# Mus musculus Mst1 – Hepatocyte growth factor-like protein

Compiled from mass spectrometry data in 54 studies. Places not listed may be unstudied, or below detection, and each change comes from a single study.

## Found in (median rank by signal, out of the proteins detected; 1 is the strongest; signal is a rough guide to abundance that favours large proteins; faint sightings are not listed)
  ascites: no. 230 of 1500 (2 studies, 200 to 260)
  blood serum: no. 220 of 680 (4 studies, 150 to 290)
  synovial fluid: no. 380 of 2000 (1 study)
  blood plasma: no. 210 of 470 (16 studies, middle half 190 to 240)
  efferent mesenteric lymph: no. 200 of 350 (1 study)
  blood plasma (Mus musculus with Candida albicans): no. 210 of 300 (1 study)
  urine: no. 450 of 1300 (2 studies, 410 to 480)
  calvaria: no. 1100 of 4600 (1 study)
  cerebrospinal fluid: no. 730 of 1800 (3 studies, 700 to 1100)
  bronchoalveolar lavage fluid: no. 980 of 1900 (2 studies, 610 to 1400)
  bloodstream-form parasites (Trypanosoma brucei brucei with Mus musculus): no. 3400 of 5300 (1 study)
  pelvis: no. 3900 of 6100 (1 study)
  embryonic fibroblasts: no. 5000 of 8800 (1 study)
  liver: no. 4600 of 7200 (12 studies, middle half 3900 to 4900)
  cultured microglia: no. 4700 of 7000 (1 study)

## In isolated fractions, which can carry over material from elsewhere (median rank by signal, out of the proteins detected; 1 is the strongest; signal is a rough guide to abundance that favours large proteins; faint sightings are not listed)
  reprogrammed hepatocytes, culture medium: no. 59 of 1700 (1 study)
  blood plasma, extracellular vesicles: no. 120 of 1500 (1 study)
  blood serum, depleted of abundant proteins: no. 320 of 1700 (2 studies, 220 to 430)
  primary hepatocytes, culture medium: no. 540 of 2900 (1 study)

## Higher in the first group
  mitochondria isolated from liver of adult C3H/HeJ mice | DEN-induced tumor vs saline-treated liver | 3.3-fold (n=8)
  mitochondria isolated from liver of adult C3H/HeJ mice | DEN-induced tumor vs nontumor tissue of DEN-treated mice | 4.5-fold (n=9)

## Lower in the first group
  blood plasma of haptoglobin-knockout mice | 5 days after Trypanosoma brucei brucei infection vs before infection, in haptoglobin-knockout mice | 2.2-fold (n=4)
  membrane fraction of bone marrow cells from INR leukemic mice co-cultured with bone marrow endothelial cells | Compound 27 Elovl1 inhibitor (7 days) vs vehicle | 2.5-fold (n=3)
  extracellular vesicles from J774 mouse macrophage cultures | Coxiella burnetii infection vs uninfected | 1.7-fold
  livers of adult female mice after 24 h fasting | hepatocyte Tsc1 knockout with RagA GTP vs wild type | 1.3-fold (n=4)